## Chaetomium thermophilum CTHT_0066540, Derlin

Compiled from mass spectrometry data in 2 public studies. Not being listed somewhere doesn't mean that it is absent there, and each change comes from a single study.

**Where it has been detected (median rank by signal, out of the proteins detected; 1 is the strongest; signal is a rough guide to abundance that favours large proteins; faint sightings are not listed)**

- cultured cells	rank 3000 of 5000 (1 study)

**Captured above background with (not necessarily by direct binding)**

- SND3-TwinStrep/CCDC47-FLAG pull-down vs wild-type control pull-down — anti-FLAG pull-downs from Chaetomium thermophilum membranes — quantified only in SND3/CCDC47 IP (n=4)
- SND3-TwinStrep/CCDC47-FLAG pull-down vs wild-type control pull-down, both in the ribosome-pellet fraction — ribosome-pellet fraction of anti-FLAG pull-downs from Chaetomium thermophilum membranes — quantified only in SND3/CCDC47 pellet (n=4)